== Homo sapiens Vimentin (VIM) (entries 1 to 292 of 2046) ==

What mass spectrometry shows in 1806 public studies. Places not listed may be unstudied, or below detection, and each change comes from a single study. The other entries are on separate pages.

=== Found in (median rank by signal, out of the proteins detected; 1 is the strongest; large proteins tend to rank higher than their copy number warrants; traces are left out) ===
• 1321N1 cells  #1 of 11000 (1 study)
• lentoid bodies  #1 of 8700 (1 study)
• endothelial colony forming cells  #1 of 8300 (1 study)
• SK-MEL-147 cells  #1 of 8000 (1 study)
• MD55A3 cells  #1 of 7700 (1 study)
• valve interstitial cells  #1 of 7600 (1 study)
• iPSC-derived astrocytes (Homo sapiens with JC polyomavirus)  #1 of 7600 (1 study)
• A-498 cells  #1 of 7400 (1 study)
• WM239A cells  #1 of 7200 (1 study)
• hTERT RPE-1 cells  #1 of 7100 (3 studies)
• SK-MEL-28 cells  #1 of 7000 (2 studies)
• liver sinusoidal endothelial cells  #1 of 6800 (1 study)
• iPSC-derived astrocytes  #1 of 6800 (4 studies)
• SK-MEL-2 cells  #1 of 6600 (1 study)
• BJ-5ta cells  #1 of 6400 (1 study)
• RCC4 cells  #1 of 6300 (1 study)
• pancreatic cancer cells  #1 of 6300 (3 studies, 1 to 13)
• HUVEC  #1 of 6000 (7 studies, 1 to 71)
• differentiated neural progenitor cells  #1 of 5900 (1 study)
• DKFZ-BT66 cells  #1 of 5700 (1 study)
• DKFZ-BT40 cells  #1 of 5600 (1 study)
• Hs 578T cells  #1 of 5600 (2 studies)
• tumor pericytes  #1 of 5600 (1 study)
• astrocytes (Homo sapiens with Severe acute respiratory syndrome coronavirus 2)  #1 of 5600 (1 study)
• astrocytes (Homo sapiens with Human immunodeficiency virus 1 with Severe acute respiratory syndrome coronavirus 2)  #1 of 5600 (1 study)
• aortic smooth muscle cells  #1 of 5300 (1 study)
• gingival fibroblasts (Homo sapiens with Human alphaherpesvirus 1)  #1 of 5200 (1 study)
• HFF-1 cells (Homo sapiens with Human betaherpesvirus 5)  #1 of 5100 (1 study)
• HT-1080 cells  #1 of 5000 (5 studies, 1 to 3)
• brain microvascular endothelial cells  #1 of 4900 (5 studies, 1 to 2)
• mesenchymal stem cells  #1 of 4800 (4 studies, 1 to 8)
• ERα-CALUX cells  #1 of 4700 (1 study)
• BT40 cells  #1 of 4600 (1 study)
• A1847 cells  #1 of 4400 (1 study)
• dental pulp stem cells  #1 of 4400 (1 study)
• RH36 cells  #1 of 4300 (1 study)
• HSMM-C3 cells  #1 of 4100 (1 study)
• peripheral blood leukocytes  #1 of 4100 (1 study)
• 451Lu cells  #1 of 4000 (1 study)
• skin fibroblasts  #1 of 3900 (10 studies, middle half 1 to 2)
• meibomian gland carcinoma cells  #1 of 3800 (1 study)
• bone marrow stromal stem cells  #1 of 3700 (1 study)
• NLF cells  #1 of 3600 (1 study)
• MRC-5 cells  #1 of 3500 (3 studies, 1 to 5)
• Tig120 fibroblasts  #1 of 3500 (1 study)
• SK-N-SH cells  #1 of 3300 (1 study)
• OMM2.3 cells  #1 of 3300 (1 study)
• myoblasts (Homo sapiens with Zika virus)  #1 of 3300 (1 study)
• neuroepithelial stem cells  #1 of 3200 (1 study)
• differentiated neurons  #1 of 3200 (1 study)
• SK-N-SH cells (Homo sapiens with West Nile virus)  #1 of 3200 (1 study)
• SK-N-SH cells (Homo sapiens with Japanese encephalitis virus)  #1 of 3200 (1 study)
• cardiac fibroblasts  #1 of 3200 (2 studies)
• adipose-derived stem cells  #1 of 3100 (1 study)
• brown adipocytes  #1 of 3100 (1 study)
• trophectoderm stem cells  #1 of 3000 (1 study)
• foreskin fibroblasts  #1 of 3000 (3 studies, 1 to 3)
• cancer-associated fibroblasts  #2 of 6700 (2 studies, 1 to 2)
• RPE1 cells  #1 of 3000 (6 studies, 1 to 12)
• glioblastoma stem cells  #1 of 2900 (2 studies)
• olfactory neuroepithelial cells  #1 of 2900 (1 study)
• ARPE-19 cells  #2 of 6600 (2 studies, 1 to 2)
• skin mast cells  #1 of 2900 (1 study)
• monocytes (Homo sapiens with Zika virus)  #1 of 2800 (1 study)
• SF188 cells  #1 of 2800 (1 study)
• HPNE cells  #1 of 2600 (2 studies)
• NCH82 cells  #1 of 2600 (1 study)
• ventricular zone  #1 of 2600 (1 study)
• fibroblasts  #2 of 5700 (6 studies, 1 to 9)
• WI-38 cells  #1 of 2500 (1 study)
• dermal fibroblasts  #2 of 5300 (10 studies, middle half 1 to 2)
• breast cell lines  #1 of 2300 (1 study)
• hTERT-BJ-5ta fibroblasts  #1 of 2300 (1 study)
• kidney tubular epithelial cells  #2 of 9200 (1 study)
• U-87 MG cells  #2 of 5200 (4 studies, 1 to 2)
• H1688 cells  #1 of 2200 (1 study)
• liver endothelial cells  #2 of 8400 (1 study)
• cardiac endothelial cells  #2 of 8400 (1 study)
• blood outgrowth endothelial cells  #2 of 8300 (1 study)
• MDA-MB-435 cells  #1 of 2000 (1 study)
• LN-229 cells  #1 of 2000 (2 studies)
• SK-OV-3 cells  #2 of 4400 (4 studies, 1 to 8)
• cholangiocytes  #2 of 7500 (1 study)
• UM-UC-3 cells  #2 of 4100 (2 studies, 1 to 2)
• umbilical vein endothelial cells  #2 of 4100 (6 studies, 1 to 3)
• OV231 cells  #2 of 7200 (1 study)
• osteoblasts  #2 of 7100 (1 study)
• iPSC-derived endothelial cells  #2 of 6700 (1 study)
• HFE cells  #1 of 1700 (1 study)
• TIG-3 cells  #2 of 6700 (1 study)
• pericytes (Homo sapiens with Severe acute respiratory syndrome coronavirus 2)  #2 of 6500 (1 study)
• pericytes (Homo sapiens with Human immunodeficiency virus 1 with Severe acute respiratory syndrome coronavirus 2)  #2 of 6500 (1 study)
• coronary artery smooth muscle cells  #2 of 3600 (2 studies, 1 to 2)
• proximal tubular epithelial cells  #2 of 6400 (1 study)
• aortic endothelial cells  #2 of 6100 (2 studies, 1 to 3)
• HFFF-TERT fibroblasts (Homo sapiens with human cytomegalovirus)  #2 of 5800 (1 study)
• neural progenitor cells  #2 of 5700 (5 studies, 1 to 11)
• iPSC-derived myoblasts  #2 of 5700 (1 study)
• SUM159PT cells  #2 of 5600 (6 studies, 1 to 5)
• PANC-1 cells  #2 of 5300 (9 studies, middle half 1 to 3)
• LGG275 astrocytoma cells  #2 of 5300 (1 study)
• MIA PaCa-2 cells  #2 of 5200 (12 studies, middle half 1 to 4)
• HFF-1 cells  #2 of 4700 (4 studies, 1 to 10)
• SK-MEL-239 cells  #2 of 4700 (1 study)
• dermal lymphatic endothelial cells  #2 of 4600 (1 study)
• testicular peritubular cells  #1 of 1200 (1 study)
• epiretinal membrane  #1 of 1200 (1 study)
• lung microvascular endothelial cells  #2 of 4600 (1 study)
• acute myeloid leukemia cells  #2 of 4300 (1 study)
• KGN cells  #2 of 4100 (3 studies, 2 to 3)
• RPTEC/TERT1 cells  #2 of 4000 (1 study)
• astrocytes  #2 of 4000 (3 studies, 1 to 3)
• articular chondrocytes  #2 of 4000 (2 studies)
• kidney endothelial cells  #3 of 8500 (1 study)
• Caki-2 cells  #1 of 910 (1 study)
• MEL202 R625G-DEG cells  #3 of 7900 (1 study)
• EA.hy926 cells  #3 of 7900 (2 studies, 2 to 4)
• bone marrow mesenchymal progenitor cells  #2 of 3500 (1 study)
• 1BR3-hTERT cells  #3 of 7400 (1 study)
• ovarian tumor  #3 of 7300 (3 studies, 3 to 13)
• spleen  #2 of 3200 (1 study)
• osteosarcoma cells  #3 of 7100 (1 study)
• glioma stem cells  #3 of 7000 (3 studies, 1 to 9)
• GSC456 glioblastoma stem cells  #3 of 7000 (1 study)
• cartilage chondrocytes  #2 of 3100 (1 study)
• coronary artery endothelial cells  #2 of 3100 (3 studies, 2 to 10)
• WPMY-1 cells  #2 of 3100 (1 study)
• HFF-1 cells (Homo sapiens with Monkeypox virus)  #2 of 3000 (1 study)
• SNU-423 cells  #3 of 6600 (1 study)
• pericytes  #3 of 6500 (1 study)
• hepatic stellate cells  #3 of 6400 (1 study)
• CHLA-266 cells  #2 of 2700 (1 study)
• ovarian clear cell carcinoma cells  #3 of 6100 (1 study)
• granulosa cells  #2 of 4000 (4 studies, 2 to 6)
• SW1710 cells  #2 of 2500 (1 study)
• SUIT-2 cells  #2 of 2500 (1 study)
• BJ fibroblasts  #2 of 2500 (1 study)
• WM-266-4 cells  #2 of 2500 (1 study)
• memory T cells  #3 of 5500 (1 study)
• hCMEC/D3 cells  #3 of 5500 (2 studies, 1 to 5)
• anterior lens capsule  #3 of 5500 (1 study)
• U251 cells  #3 of 5400 (3 studies, 1 to 5)
• ReN-derived astrocytes  #2 of 2300 (1 study)
• lymphoma cell lines  #4 of 9100 (1 study)
• GAMG cells  #4 of 7000 (2 studies, 2 to 5)
• PSN1 cells  #4 of 8900 (1 study)
• synovial fibroblasts  #2 of 2200 (3 studies, 1 to 2)
• brain endothelial cells  #4 of 8500 (1 study)
• iPSC-derived neural cells  #4 of 8300 (1 study)
• 786-O cells  #2 of 1100 (2 studies, 1 to 2)
• BLM cells  #4 of 7700 (1 study)
• renal proximal tubular epithelial cells  #4 of 7500 (1 study)
• renal proximal tubular epithelial cells (Homo sapiens with BK polyomavirus)  #4 of 7500 (1 study)
• monocytes  #2 of 2900 (4 studies, 1 to 9)
• LM2 cells  #4 of 7400 (1 study)
• MDA-MB-231 cells  #3 of 4100 (40 studies, middle half 2 to 8)
• skin-derived mast cells  #3 of 4100 (1 study)
• microglia  #4 of 7200 (1 study)
• bone marrow mesenchymal stem cells  #3 of 4000 (3 studies, 1 to 6)
• giant cell tumor of bone cells  #4 of 7000 (1 study)
• CD34+ hematopoietic stem/progenitor cells  #4 of 7000 (1 study)
• fibroblasts (Homo sapiens with Human betaherpesvirus 5)  #4 of 6900 (1 study)
• CHME3 cells  #3 of 3800 (1 study)
• pancreatic tumor  #4 of 5100 (4 studies, 2 to 5)
• LPS141 cells  #4 of 6600 (1 study)
• SKOV3-IP1 cells  #4 of 6300 (1 study)
• induced regulatory T cells  #3 of 3500 (1 study)
• SeAx cells  #3 of 3500 (1 study)
• monocyte-derived macrophages  #3 of 3400 (11 studies, middle half 2 to 4)
• NCI-H1650 cells  #3 of 3300 (1 study)
• MRC-5 cells (Homo sapiens with Simian adenovirus Y25 with Severe acute respiratory syndrome coronavirus 2)  #4 of 5900 (1 study)
• MDA-MB-231-LM2 cells  #4 of 5600 (1 study)
• A375 cells  #4 of 5500 (15 studies, middle half 1 to 7)
• NCI-H929 cells  #5 of 8500 (1 study)
• THP-1 cells (Homo sapiens with Mycobacterium marinum)  #3 of 3100 (1 study)
• medulloblastoma tumor  #5 of 8300 (1 study)
• adipose tissue mast cells  #3 of 3000 (1 study)
• menstrual blood-derived mesenchymal stem cells  #2 of 1300 (1 study)
• endometrial stromal cells  #2 of 1300 (1 study)
• circulating osteoprogenitor cells  #3 of 2900 (1 study)
• CD4+CCR6+ T cells  #4 of 5000 (1 study)
• medulloblastoma  #5 of 7700 (2 studies, 4 to 6)
• iris  #3 of 2800 (1 study)
• bone marrow mesenchymal stromal cells  #4 of 4800 (2 studies, 1 to 7)
• macrophages  #4 of 3600 (2 studies, 2 to 5)
• fibroblasts (Homo sapiens with Murine respirovirus)  #5 of 7300 (1 study)
• SK-N-SH cells (Homo sapiens with Severe acute respiratory syndrome coronavirus 2)  #4 of 4600 (1 study)
• SGBS preadipocytes  #3 of 2600 (1 study)
• RD cells (Homo sapiens with Enterovirus A71)  #3 of 2600 (1 study)
• iPSC-derived macrophages  #4 of 4500 (4 studies, 2 to 11)
• myotubes  #3 of 2500 (3 studies, 3 to 36)
• HFFF-TERT fibroblasts (Homo sapiens with Human betaherpesvirus 5)  #5 of 7000 (2 studies, 4 to 6)
• ovarian carcinoma  #4 of 4400 (1 study)
• AC16 cells (Homo sapiens with Severe acute respiratory syndrome coronavirus 2)  #4 of 4400 (1 study)
• dermal microvascular endothelial cells  #5 of 6700 (2 studies, 2 to 8)
• meningioma  #2 of 1100 (3 studies, 1 to 6)
• CD8+ CAR-T cells  #5 of 6400 (1 study)
• subcutaneous adipose tissue  #4 of 3100 (4 studies, 3 to 23)
• visceral adipose tissue  #3 of 2300 (3 studies, 3 to 4)
• bone marrow leukemic blasts  #3 of 2200 (1 study)
• neural stem cells  #6 of 8400 (2 studies, 5 to 7)
• Flp-In T-REx 293 cells  #6 of 8300 (1 study)
• SK-HEP-1 cells  #4 of 3600 (1 study)
• dental pulp  #2 of 870 (1 study)
• activated CD4+ T cells  #4 of 3400 (1 study)
• HMEC-1 cells  #4 of 3300 (1 study)
• DU145 cells  #6 of 6200 (2 studies, 2 to 9)
• melanoma  #6 of 7300 (3 studies, 2 to 14)
• H1299 cells  #6 of 7300 (3 studies, 5 to 20)
• glioblastoma cells  #5 of 5000 (6 studies, 2 to 110)
• NCI-H838 cells  #4 of 3100 (1 study)
• DAOY cells  #6 of 5900 (2 studies, 4 to 7)
• BT-549 cells  #6 of 5900 (4 studies, 2 to 12)
• Burkitt lymphoma tumor  #5 of 4900 (1 study)
• metastatic pancreatic ductal adenocarcinoma tumor  #6 of 7000 (1 study)
• AML blasts  #6 of 5800 (2 studies, 4 to 7)
• mesangial cells  #6 of 6800 (1 study)
• lung tumor  #5 of 4700 (5 studies, 2 to 8)
• NCI-H1975 cells  #6 of 5500 (2 studies, 4 to 7)
• bone marrow-derived mesenchymal stromal cells  #2 of 650 (1 study)
• glomerulus  #3 of 1400 (5 studies, 2 to 7)
• leukemic stem/progenitor cells  #7 of 7800 (1 study)
• A375R cells  #6 of 5600 (1 study)
• peripheral blood leukemia cells  #6 of 5600 (3 studies, 5 to 6)
• testis  #5 of 3900 (2 studies, 2 to 8)
• peripheral blood AML blasts  #6 of 5500 (1 study)
• aortic valve  #5 of 3800 (1 study)
• nasal mucosa  #4 of 2400 (2 studies, 3 to 5)
• U2OS cells  #6 of 5400 (17 studies, middle half 5 to 16)
• UMRC-2 cells  #4 of 2400 (1 study)
• naive T cells  #6 of 5400 (1 study)
• Ewing sarcoma cells  #7 of 7300 (1 study)
• CuFi-5 cells  #5 of 3700 (1 study)
• HFFF-TERT fibroblasts (Homo sapiens with Vaccinia virus)  #7 of 6900 (2 studies, 5 to 9)
• HFFF-TERT fibroblasts  #7 of 6900 (2 studies, 5 to 9)
• skeletal muscle myotubes  #5 of 3400 (2 studies, 1 to 9)
• umbilical cord blood  #4 of 2200 (1 study)
• MNT-1 cells  #6 of 5800 (2 studies, 5 to 8)
• cortical organoids  #6 of 4800 (5 studies, 2 to 32)
• ES-2 cells  #6 of 4800 (1 study)
• iPSC-derived microglia  #6 of 4800 (4 studies, 2 to 130)
• KMS-34 cells  #6 of 4700 (1 study)
• 2102Ep cells  #5 of 3200 (1 study)
• lymph node  #4 of 2000 (1 study)
• glioblastoma tumor  #5 of 3100 (1 study)
• pancreatic stroma  #4 of 2000 (1 study)
• HCA2 fibroblasts  #4 of 2000 (1 study)
• cultured adipocytes  #7 of 6000 (1 study)
• MelJuSo cells  #6 of 5000 (2 studies, 4 to 9)
• RS4;11 cells  #7 of 5800 (1 study)
• IMR-90 cells  #8 of 7500 (1 study)
• lung adenocarcinoma cells  #7 of 5600 (3 studies, 6 to 63)
• OKF6/TERT1 cells  #6 of 4100 (1 study)
• AsPC-1 cells  #6 of 4000 (3 studies, 3 to 10)
• chronic lymphocytic leukemia cells  #6 of 3800 (3 studies, 2 to 13)
• SU-DIPGXIII cells  #5 of 2600 (1 study)
• H4 cells  #7 of 5100 (1 study)
• CD4+ CAR-T cells  #7 of 5100 (1 study)
• ovary  #6 of 3600 (2 studies, 1 to 11)
• carotid atherosclerotic plaque  #6 of 3000 (2 studies, 3 to 8)
• NCI-H2030 cells  #8 of 5600 (2 studies, 4 to 11)
• HMC3 cells  #9 of 8100 (2 studies, 4 to 14)
• lung fibroblasts on scaffold  #2 of 390 (1 study)
• RD cells  #9 of 7700 (2 studies, 3 to 15)
• Expi293F cells  #6 of 3400 (1 study)
• infrarenal aorta  #5 of 2300 (1 study)
• OMM2.5 cells  #6 of 3400 (1 study)
• mitral valve  #4 of 1900 (2 studies, 3 to 6)
• A2780 cells  #9 of 7300 (3 studies, 2 to 25)
• breast tumor  #6 of 3200 (9 studies, middle half 4 to 9)
• placental villi  #6 of 3200 (1 study)
• placental villi (Homo sapiens with Zika virus)  #6 of 3200 (1 study)
• pancreatic neuroendocrine neoplasm  #9 of 7000 (1 study)
• CD3+ T cells  #6 of 3100 (1 study)
• regulatory T cells  #6 of 3100 (1 study)
• thymus  #6 of 3100 (1 study)
• NB1 cells  #10 of 8300 (2 studies, 5 to 15)
• metastatic tumor  #5 of 2100 (1 study)
• conventional CD4+ T cells  #6 of 3000 (1 study)
• HFFF2 cells  #9 of 6700 (1 study)
• fibroblasts (Homo sapiens with human cytomegalovirus)  #9 of 6600 (1 study)
• BEAS-2B cells  #8 of 5100 (2 studies, 3 to 13)
• AC16 cells  #9 of 6500 (2 studies, 2 to 16)
• MO3.13 cells  #5 of 2000 (3 studies, 4 to 14)
• lung  #6 of 2900 (12 studies, middle half 4 to 11)
• C-28/I2 cells  #7 of 3800 (1 study)
• HPAF-II cells  #8 of 4900 (1 study)
• cancer cell lines  #10 of 6900 (2 studies, 4 to 15)
• Capan-2 cells  #8 of 4900 (1 study)
• pancreatic tumor stroma  #5 of 1900 (1 study)
• melanoma tumor  #6 of 2700 (1 study)
• LNCaP-abl cells  #5 of 1900 (1 study)